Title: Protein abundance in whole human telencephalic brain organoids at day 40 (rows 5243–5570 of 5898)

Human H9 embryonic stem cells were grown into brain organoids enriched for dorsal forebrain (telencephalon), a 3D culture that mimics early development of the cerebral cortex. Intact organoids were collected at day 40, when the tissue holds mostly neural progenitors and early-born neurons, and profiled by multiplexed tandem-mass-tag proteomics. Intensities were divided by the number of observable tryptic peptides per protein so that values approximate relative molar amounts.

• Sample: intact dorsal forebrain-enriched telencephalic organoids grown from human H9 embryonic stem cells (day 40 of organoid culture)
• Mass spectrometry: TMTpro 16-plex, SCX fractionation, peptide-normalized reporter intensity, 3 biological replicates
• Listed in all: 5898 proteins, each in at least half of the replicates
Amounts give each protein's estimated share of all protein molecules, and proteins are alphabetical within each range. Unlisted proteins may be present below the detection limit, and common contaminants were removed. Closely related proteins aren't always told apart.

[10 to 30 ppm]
• ABCB8 – Mitochondrial potassium channel ATP-binding subunit [Q9NUT2]
• ABL2 – Tyrosine-protein kinase ABL2 [P42684]
• ACY1 – Aminoacylase-1 [Q03154]
• ADAT3 – Probable inactive tRNA-specific adenosine deaminase-like protein 3 [Q96EY9]
• ADCY6 – Adenylate cyclase type 6 [O43306]
• ADGRL1 – Adhesion G protein-coupled receptor L1 [O94910]
• ADGRL2 – Adhesion G protein-coupled receptor L2 [O95490]
• AEBP1 – Adipocyte enhancer-binding protein 1 [Q8IUX7]
• AHDC1 – Transcription factor Gibbin [Q5TGY3]
• AHNAK – Neuroblast differentiation-associated protein AHNAK [Q09666]
• ANAPC1 – Anaphase-promoting complex subunit 1 [Q9H1A4]
• ANGPTL4 – Angiopoietin-related protein 4 [Q9BY76]
• ANKIB1 – Ankyrin repeat and IBR domain-containing protein 1 [Q9P2G1]
• ANKRD13D – Ankyrin repeat domain-containing protein 13D [Q6ZTN6]
• ANO8 – Anoctamin-8 [Q9HCE9]
• APBB1 – Amyloid beta precursor protein binding family B member 1 [O00213]
• ARHGEF10 – Rho guanine nucleotide exchange factor 10 [O15013]
• ARMC9 – LisH domain-containing protein ARMC9 [Q7Z3E5]
• ARPP21 – cAMP-regulated phosphoprotein 21 [Q9UBL0]
• ASS1 – Argininosuccinate synthase [P00966]
• ATG4C – Cysteine protease ATG4C [Q96DT6]
• B3GALT1 – Beta-1,3-galactosyltransferase 1 [Q9Y5Z6]
• BAZ2A – Bromodomain adjacent to zinc finger domain protein 2A [Q9UIF9]
• BAZ2B – Bromodomain adjacent to zinc finger domain protein 2B [Q9UIF8]
• BBS9 – Protein PTHB1 [Q3SYG4]
• BCAR1 – Breast cancer anti-estrogen resistance protein 1 [P56945]
• BCOR – BCL-6 corepressor [Q6W2J9]
• BLTP3A – Bridge-like lipid transfer protein family member 3A [Q6BDS2]
• BLTP3B – Bridge-like lipid transfer protein family member 3B [A0JNW5]
• BMPR2 – Bone morphogenetic protein receptor type-2 [Q13873]
• BRD9 – Bromodomain-containing protein 9 [Q9H8M2]
• BUB1B – Mitotic checkpoint serine/threonine-protein kinase BUB1 beta [O60566]
• CACNB3 – Voltage-dependent L-type calcium channel subunit beta-3 [P54284]
• CALCOCO1 – Calcium-binding and coiled-coil domain-containing protein 1 [Q9P1Z2]
• CCDC102A – Coiled-coil domain-containing protein 102A [Q96A19]
• CCDC88C – Protein Daple [Q9P219]
• CDAN1 – Codanin-1 [Q8IWY9]
• CDC123 – Translation initiation factor eIF2 assembly protein [O75794]
• CDC20 – Cell division cycle protein 20 homolog [Q12834]
• CDH13 – Cadherin-13 [P55290]
• CDK11B – Cyclin-dependent kinase 11B [P21127]
• CDK12 – Cyclin-dependent kinase 12 [Q9NYV4]
• CELF5 – CUGBP Elav-like family member 5 [Q8N6W0]
• CEMIP2 – Cell surface hyaluronidase CEMIP2 [Q9UHN6]
• CENPF – Centromere protein F [P49454]
• CEP170B – Centrosomal protein of 170 kDa protein B [Q9Y4F5]
• CHD8 – Chromodomain-helicase-DNA-binding protein 8 [Q9HCK8]
• CHL1 – Neural cell adhesion molecule L1-like protein [O00533]
• CHM – Rab proteins geranylgeranyltransferase component A 1 [P24386]
• CIZ1 – Cip1-interacting zinc finger protein [Q9ULV3]
• CLCN4 – H(+)/Cl(-) exchange transporter 4 [P51793]
• CLK2 – Dual specificity protein kinase CLK2 [P49760]
• CLK3 – Dual specificity protein kinase CLK3 [P49761]
• CMTR2 – Cap-specific mRNA (nucleoside-2'-O-)-methyltransferase 2 [Q8IYT2]
• COL14A1 – Collagen alpha-1(XIV) chain [Q05707]
• COL15A1 – Collagen alpha-1(XV) chain [P39059]
• COL1A1 – Collagen alpha-1(I) chain [P02452]
• COQ3 – Ubiquinone biosynthesis O-methyltransferase, mitochondrial [Q9NZJ6]
• COQ8B – Atypical kinase COQ8B, mitochondrial [Q96D53]
• CPNE6 – Copine-6 [O95741]
• CSNK1G1 – Casein kinase I isoform gamma-1 [Q9HCP0]
• CTSH – Pro-cathepsin H [P09668]
• CXXC5 – CXXC-type zinc finger protein 5 [Q7LFL8]
• CYB5R4 – Cytochrome b5 reductase 4 [Q7L1T6]
• CYLD – Ubiquitin carboxyl-terminal hydrolase CYLD [Q9NQC7]
• DAGLB – Diacylglycerol lipase-beta [Q8NCG7]
• DDX10 – Probable ATP-dependent RNA helicase DDX10 [Q13206]
• DDX28 – Probable ATP-dependent RNA helicase DDX28 [Q9NUL7]
• DENND4C – DENN domain-containing protein 4C [Q5VZ89]
• DENND5B – DENN domain-containing protein 5B [Q6ZUT9]
• DEPDC5 – GATOR1 complex protein DEPDC5 [O75140]
• DHX8 – ATP-dependent RNA helicase DHX8 [Q14562]
• DIP2C – Disco-interacting protein 2 homolog C [Q9Y2E4]
• DLG5 – Disks large homolog 5 [Q8TDM6]
• DLGAP1 – Disks large-associated protein 1 [O14490]
• DMD – Dystrophin [P11532]
• DMWD – Dystrophia myotonica WD repeat-containing protein [Q09019]
• DNA2 – DNA replication ATP-dependent helicase/nuclease DNA2 [P51530]
• DOCK4 – Dedicator of cytokinesis protein 4 [Q8N1I0]
• DOP1B – Protein DOP1B [Q9Y3R5]
• DPP8 – Dipeptidyl peptidase 8 [Q6V1X1]
• DROSHA – Ribonuclease 3 [Q9NRR4]
• DXO – Decapping and exoribonuclease protein [O77932]
• ECT2 – Protein ECT2 [Q9H8V3]
• EML3 – Echinoderm microtubule-associated protein-like 3 [Q32P44]
• ENC1 – Ectoderm-neural cortex protein 1 [O14682]
• EPDR1 – Mammalian ependymin-related protein 1 [Q9UM22]
• EPHA5 – Ephrin type-A receptor 5 [P54756]
• ERAL1 – GTPase Era, mitochondrial [O75616]
• ERMP1 – Endoplasmic reticulum metallopeptidase 1 [Q7Z2K6]
• FAM13A – Protein FAM13A [O94988]
• FAM200C – Protein FAM200C [Q8IZ13]
• FANCI – Fanconi anemia group I protein [Q9NVI1]
• FBXL19 – F-box/LRR-repeat protein 19 [Q6PCT2]
• FBXL2 – F-box/LRR-repeat protein 2 [Q9UKC9]
• FBXO11 – F-box only protein 11 [Q86XK2]
• FBXW11 – F-box/WD repeat-containing protein 11 [Q9UKB1]
• FEM1A – Protein fem-1 homolog A [Q9BSK4]
• FER – Tyrosine-protein kinase Fer [P16591]
• FEZF2 – Fez family zinc finger protein 2 [Q8TBJ5]
• FN1 – Fibronectin [P02751]
• FOXRED2 – FAD-dependent oxidoreductase domain-containing protein 2 [Q8IWF2]
• FSTL1 – Follistatin-related protein 1 [Q12841]
• FUT11 – GDP-fucose protein O-fucosyltransferase 4 [Q495W5]
• FZD3 – Frizzled-3 [Q9NPG1]
• GAB2 – GRB2-associated-binding protein 2 [Q9UQC2]
• GABRB3 – Gamma-aminobutyric acid receptor subunit beta-3 [P28472]
• GAREM1 – GRB2-associated and regulator of MAPK protein 1 [Q9H706]
• GLA – Alpha-galactosidase A [P06280]
• GOLGA5 – Golgin subfamily A member 5 [Q8TBA6]
• GPATCH1 – G patch domain-containing protein 1 [Q9BRR8]
• GPD1 – Glycerol-3-phosphate dehydrogenase [NAD(+)], cytoplasmic [P21695]
• GPR107 – Protein GPR107 [Q5VW38]
• GRIK3 – Glutamate receptor ionotropic, kainate 3 [Q13003]
• GRK5 – G protein-coupled receptor kinase 5 [P34947]
• GRK6 – G protein-coupled receptor kinase 6 [P43250]
• GTPBP2 – GTP-binding protein 2 [Q9BX10]
• HDAC4 – Histone deacetylase 4 [P56524]
• HECTD4 – Probable E3 ubiquitin-protein ligase HECTD4 [Q9Y4D8]
• HID1 – Protein HID1 [Q8IV36]
• HMGCR – 3-hydroxy-3-methylglutaryl-coenzyme A reductase [P04035]
• HNMT – Histamine N-methyltransferase [P50135]
• HSPBAP1 – HSPB1-associated protein 1 [Q96EW2]
• HYAL2 – Hyaluronidase-2 [Q12891]
• IFT56 – Intraflagellar transport protein 56 [A0AVF1]
• IFT88 – Intraflagellar transport protein 88 homolog [Q13099]
• INTS14 – Integrator complex subunit 14 [Q96SY0]
• INTS4 – Integrator complex subunit 4 [Q96HW7]
• INTS8 – Integrator complex subunit 8 [Q75QN2]
• IPO13 – Importin-13 [O94829]
• ITFG1 – T-cell immunomodulatory protein [Q8TB96]
• ITPKC – Inositol-trisphosphate 3-kinase C [Q96DU7]
• JMJD6 – Bifunctional arginine demethylase and lysyl-hydroxylase JMJD6 [Q6NYC1]
• KIAA0319L – Dyslexia-associated protein KIAA0319-like protein [Q8IZA0]
• KIAA1217 – Sickle tail protein homolog [Q5T5P2]
• KLHL14 – Kelch-like protein 14 [Q9P2G3]
• KLHL9 – Kelch-like protein 9 [Q9P2J3]
• LMTK2 – Serine/threonine-protein kinase LMTK2 [Q8IWU2]
• LRBA – Lipopolysaccharide-responsive and beige-like anchor protein [P50851]
• LRRC14 – Leucine-rich repeat-containing protein 14 [Q15048]
• LRRC8A – Volume-regulated anion channel subunit LRRC8A [Q8IWT6]
• LRRTM4 – Leucine-rich repeat transmembrane neuronal protein 4 [Q86VH4]
• LSM11 – U7 snRNA-associated Sm-like protein LSm11 [P83369]
• MAGED1 – Melanoma-associated antigen D1 [Q9Y5V3]
• MCF2L – Guanine nucleotide exchange factor DBS [O15068]
• MCM3AP – Germinal-center associated nuclear protein [O60318]
• MDN1 – Midasin [Q9NU22]
• ME3 – NADP-dependent malic enzyme, mitochondrial [Q16798]
• MED14 – Mediator of RNA polymerase II transcription subunit 14 [O60244]
• MEGF10 – Multiple epidermal growth factor-like domains protein 10 [Q96KG7]
• METTL9 – Protein-L-histidine N-pros-methyltransferase [Q9H1A3]
• MEX3B – RNA-binding protein MEX3B [Q6ZN04]
• MFN1 – Mitofusin-1 [Q8IWA4]
• MGLL – Monoglyceride lipase [Q99685]
• MIA2 – Melanoma inhibitory activity protein 2 [Q96PC5]
• MKLN1 – Muskelin [Q9UL63]
• MPP1 – 55 kDa erythrocyte membrane protein [Q00013]
• MPP3 – MAGUK p55 subfamily member 3 [Q13368]
• MRPL13 – Large ribosomal subunit protein uL13m [Q9BYD1]
• MTA3 – Metastasis-associated protein MTA3 [Q9BTC8]
• MTCL2 – Microtubule cross-linking factor 2 [O94964]
• MTERF4 – Transcription termination factor 4, mitochondrial [Q7Z6M4]
• MTMR10 – Myotubularin-related protein 10 [Q9NXD2]
• MTMR6 – Phosphatidylinositol-3,5-bisphosphate 3-phosphatase MTMR6 [Q9Y217]
• MTRR – Methionine synthase reductase [Q9UBK8]
• MTSS2 – Protein MTSS 2 [Q765P7]
• MTTP – Microsomal triglyceride transfer protein large subunit [P55157]
• MYCBP2 – E3 ubiquitin-protein ligase MYCBP2 [O75592]
• MYO1B – Unconventional myosin-Ib [O43795]
• MYO1C – Unconventional myosin-Ic [O00159]
• MYO1D – Unconventional myosin-Id [O94832]
• MYO1E – Unconventional myosin-Ie [Q12965]
• MYO5B – Unconventional myosin-Vb [Q9ULV0]
• NCEH1 – Neutral cholesterol ester hydrolase 1 [Q6PIU2]
• NDN – Necdin [Q99608]
• NDUFAF5 – Arginine-hydroxylase NDUFAF5, mitochondrial [Q5TEU4]
• NDUFAF6 – NADH dehydrogenase (ubiquinone) complex I, assembly factor 6 [Q330K2]
• NEDD4 – E3 ubiquitin-protein ligase NEDD4 [P46934]
• NEU1 – Sialidase-1 [Q99519]
• NFXL1 – NF-X1-type zinc finger protein NFXL1 [Q6ZNB6]
• NHSL1 – NHS-like protein 1 [Q5SYE7]
• NLGN4X – Neuroligin-4, X-linked [Q8N0W4]
• NOM1 – Nucleolar MIF4G domain-containing protein 1 [Q5C9Z4]
• NPAS3 – Neuronal PAS domain-containing protein 3 [Q8IXF0]
• NRXN2 – Neurexin-2 [Q9P2S2]
• NUFIP1 – FMR1-interacting protein NUFIP1 [Q9UHK0]
• OBI1 – ORC ubiquitin ligase 1 [Q5W0B1]
• OPLAH – 5-oxoprolinase [O14841]
• OSBPL1A – Oxysterol-binding protein-related protein 1 [Q9BXW6]
• PAG1 – Phosphoprotein associated with glycosphingolipid-enriched microdomains 1 [Q9NWQ8]
• PALD1 – Paladin [Q9ULE6]
• PAM – Peptidyl-glycine alpha-amidating monooxygenase [P19021]
• PAN2 – PAN2-PAN3 deadenylation complex catalytic subunit PAN2 [Q504Q3]
• PAN3 – PAN2-PAN3 deadenylation complex subunit PAN3 [Q58A45]
• PCDH19 – Protocadherin-19 [Q8TAB3]
• PCDHB16 – Protocadherin beta-16 [Q9NRJ7]
• PCDHGB6 – Protocadherin gamma-B6 [Q9Y5F9]
• PDE5A – cGMP-specific 3',5'-cyclic phosphodiesterase [O76074]
• PDGFRB – Platelet-derived growth factor receptor beta [P09619]
• PDIA5 – Protein disulfide-isomerase A5 [Q14554]
• PHF12 – PHD finger protein 12 [Q96QT6]
• PHKA1 – Phosphorylase b kinase regulatory subunit alpha, skeletal muscle isoform [P46020]
• PIGA – Phosphatidylinositol N-acetylglucosaminyltransferase subunit A [P37287]
• PLCD3 – 1-phosphatidylinositol 4,5-bisphosphate phosphodiesterase delta-3 [Q8N3E9]
• PLEKHA7 – Pleckstrin homology domain-containing family A member 7 [Q6IQ23]
• PLPPR4 – Phospholipid phosphatase-related protein type 4 [Q7Z2D5]
• POMT2 – Protein O-mannosyl-transferase 2 [Q9UKY4]
• PPP1R37 – Protein phosphatase 1 regulatory subunit 37 [O75864]
• PPP1R3D – Protein phosphatase 1 regulatory subunit 3D [O95685]
• PPP1R9A – Neurabin-1 [Q9ULJ8]
• PPP2R3A – Serine/threonine-protein phosphatase 2A regulatory subunit B'' subunit alpha [Q06190]
• PRKAG2 – 5'-AMP-activated protein kinase subunit gamma-2 [Q9UGJ0]
• PRKCG – Protein kinase C gamma type [P05129]
• PTGIS – Prostacyclin synthase [Q16647]
• PTPRG – Receptor-type tyrosine-protein phosphatase gamma [P23470]
• PWWP3A – PWWP domain-containing DNA repair factor 3A [Q2TAK8]
• RAB11FIP5 – Rab11 family-interacting protein 5 [Q9BXF6]
• RAD54L2 – Helicase ARIP4 [Q9Y4B4]
• RASAL2 – Ras GTPase-activating protein nGAP [Q9UJF2]
• RGS12 – Regulator of G-protein signaling 12 [O14924]
• RGS20 – Regulator of G-protein signaling 20 [O76081]
• RICTOR – Rapamycin-insensitive companion of mTOR [Q6R327]
• RLF – Zinc finger protein Rlf [Q13129]
• RLIM – E3 ubiquitin-protein ligase RLIM [Q9NVW2]
• RNPC3 – RNA-binding region-containing protein 3 [Q96LT9]
• RPS6KB1 – Ribosomal protein S6 kinase beta-1 [P23443]
• RPUSD4 – Pseudouridylate synthase RPUSD4, mitochondrial [Q96CM3]
• RTN4RL1 – Reticulon-4 receptor-like 1 [Q86UN2]
• RUNDC3A – RUN domain-containing protein 3A [Q59EK9]
• SARDH – Sarcosine dehydrogenase, mitochondrial [Q9UL12]
• SCAPER – S phase cyclin A-associated protein in the endoplasmic reticulum [Q9BY12]
• SCRT2 – Transcriptional repressor scratch 2 [Q9NQ03]
• SDAD1 – Protein SDA1 homolog [Q9NVU7]
• SEC14L1 – SEC14-like protein 1 [Q92503]
• SEC24D – Protein transport protein Sec24D [O94855]
• SEMA3A – Semaphorin-3A [Q14563]
• SEMA3C – Semaphorin-3C [Q99985]
• SENP7 – Sentrin-specific protease 7 [Q9BQF6]
• SETD2 – Histone-lysine N-methyltransferase SETD2 [Q9BYW2]
• SGSM3 – Small G protein signaling modulator 3 [Q96HU1]
• SHISA2 – Protein shisa-2 homolog [Q6UWI4]
• SIRPA – Tyrosine-protein phosphatase non-receptor type substrate 1 [P78324]
• SLAIN2 – SLAIN motif-containing protein 2 [Q9P270]
• SLC12A7 – Solute carrier family 12 member 7 [Q9Y666]
• SLC43A2 – Large neutral amino acids transporter small subunit 4 [Q8N370]
• SLC4A2 – Anion exchange protein 2 [P04920]
• SLC4A8 – Electroneutral sodium bicarbonate exchanger 1 [Q2Y0W8]
• SLIT1 – Slit homolog 1 protein [O75093]
• SMARCAL1 – SWI/SNF-related matrix-associated actin-dependent regulator of chromatin subfamily A-like protein 1 [Q9NZC9]
• SMCR8 – Guanine nucleotide exchange protein SMCR8 [Q8TEV9]
• SMG5 – Nonsense-mediated mRNA decay factor SMG5 [Q9UPR3]
• SMG6 – Telomerase-binding protein EST1A [Q86US8]
• SNTA1 – Alpha-1-syntrophin [Q13424]
• SNX24 – Sorting nexin-24 [Q9Y343]
• SNX25 – Sorting nexin-25 [Q9H3E2]
• SNX29 – Sorting nexin-29 [Q8TEQ0]
• SOX4 – Transcription factor SOX-4 [Q06945]
• SPATS2 – Spermatogenesis-associated serine-rich protein 2 [Q86XZ4]
• SPEN – Msx2-interacting protein [Q96T58]
• SPHK2 – Sphingosine kinase 2 [Q9NRA0]
• SSH2 – Protein phosphatase Slingshot homolog 2 [Q76I76]
• STK35 – Serine/threonine-protein kinase 35 [Q8TDR2]
• SYNM – Synemin [O15061]
• TAP2 – Antigen peptide transporter 2 [Q03519]
• TARS3 – Threonine--tRNA ligase 2, cytoplasmic [A2RTX5]
• TATDN3 – Deoxyribonuclease TATDN3 [Q17R31]
• TBC1D1 – TBC1 domain family member 1 [Q86TI0]
• TBC1D25 – TBC1 domain family member 25 [Q3MII6]
• TECPR2 – Tectonin beta-propeller repeat-containing protein 2 [O15040]
• TENM3 – Teneurin-3 [Q9P273]
• TEX2 – Testis-expressed protein 2 [Q8IWB9]
• THBS1 – Thrombospondin-1 [P07996]
• TJAP1 – Tight junction-associated protein 1 [Q5JTD0]
• TLK1 – Serine/threonine-protein kinase tousled-like 1 [Q9UKI8]
• TMCC1 – Transmembrane and coiled-coil domains protein 1 [O94876]
• TMCC3 – Transmembrane and coiled-coil domain protein 3 [Q9ULS5]
• TMEM135 – Transmembrane protein 135 [Q86UB9]
• TMEM94 – Transmembrane protein 94 [Q12767]
• TNIP1 – TNFAIP3-interacting protein 1 [Q15025]
• TNR – Tenascin-R [Q92752]
• TNS3 – Tensin-3 [Q68CZ2]
• TOR3A – Torsin-3A [Q9H497]
• TRAPPC9 – Trafficking protein particle complex subunit 9 [Q96Q05]
• TRIM67 – Tripartite motif-containing protein 67 [Q6ZTA4]
• TRMT10A – tRNA methyltransferase 10 homolog A [Q8TBZ6]
• TRMT1L – tRNA (guanine(27)-N(2))-dimethyltransferase [Q7Z2T5]
• TSPYL4 – Testis-specific Y-encoded-like protein 4 [Q9UJ04]
• TSTD2 – Thiosulfate sulfurtransferase/rhodanese-like domain-containing protein 2 [Q5T7W7]
• TTC17 – Tetratricopeptide repeat protein 17 [Q96AE7]
• TTC7B – Tetratricopeptide repeat protein 7B [Q86TV6]
• TUT1 – Speckle targeted PIP5K1A-regulated poly(A) polymerase [Q9H6E5]
• TUT4 – Terminal uridylyltransferase 4 [Q5TAX3]
• TUT7 – Terminal uridylyltransferase 7 [Q5VYS8]
• UBE2J1 – Ubiquitin-conjugating enzyme E2 J1 [Q9Y385]
• UBR3 – E3 ubiquitin-protein ligase UBR3 [Q6ZT12]
• URB1 – Nucleolar pre-ribosomal-associated protein 1 [O60287]
• USP16 – Ubiquitin carboxyl-terminal hydrolase 16 [Q9Y5T5]
• USP32 – Ubiquitin carboxyl-terminal hydrolase 32 [Q8NFA0]
• USP6NL – USP6 N-terminal-like protein [Q92738]
• UTP20 – Small subunit processome component 20 homolog [O75691]
• UTRN – Utrophin [P46939]
• VPS13A – Intermembrane lipid transfer protein VPS13A [Q96RL7]
• WDFY3 – WD repeat and FYVE domain-containing protein 3 [Q8IZQ1]
• WDR35 – WD repeat-containing protein 35 [Q9P2L0]
• WDR75 – WD repeat-containing protein 75 [Q8IWA0]
• XIAP – E3 ubiquitin-protein ligase XIAP [P98170]
• YME1L1 – ATP-dependent zinc metalloprotease YME1L1 [Q96TA2]
• YTHDC2 – 3'-5' RNA helicase YTHDC2 [Q9H6S0]
• ZC3H6 – Zinc finger CCCH domain-containing protein 6 [P61129]
• ZCCHC8 – Zinc finger CCHC domain-containing protein 8 [Q6NZY4]
• ZFTA – Zinc finger translocation-associated protein [C9JLR9]
• ZFYVE1 – Zinc finger FYVE domain-containing protein 1 [Q9HBF4]
• ZFYVE9 – Zinc finger FYVE domain-containing protein 9 [O95405]
• ZGPAT – Zinc finger CCCH-type with G patch domain-containing protein [Q8N5A5]
• ZHX1 – Zinc fingers and homeoboxes protein 1 [Q9UKY1]
• ZKSCAN8 – Zinc finger protein with KRAB and SCAN domains 8 [Q15776]
• ZNF131 – Zinc finger protein 131 [P52739]
• ZNF143 – Zinc finger protein 143 [P52747]
• ZNF185 – Zinc finger protein 185 [O15231]
• ZNF362 – Zinc finger protein 362 [Q5T0B9]
• ZNF445 – Zinc finger protein 445 [P59923]
• ZNF555 – Zinc finger protein 555 [Q8NEP9]
• ZNF644 – Zinc finger protein 644 [Q9H582]
• ZNF649 – Zinc finger protein 649 [Q9BS31]
• ZNF711 – Zinc finger protein 711 [Q9Y462]
• ZNF8 – Zinc finger protein 8 [P17098]
• ZSCAN25 – Zinc finger and SCAN domain-containing protein 25 [Q6NSZ9]

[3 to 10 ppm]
• KDM1B – Lysine-specific histone demethylase 2 [Q8NB78]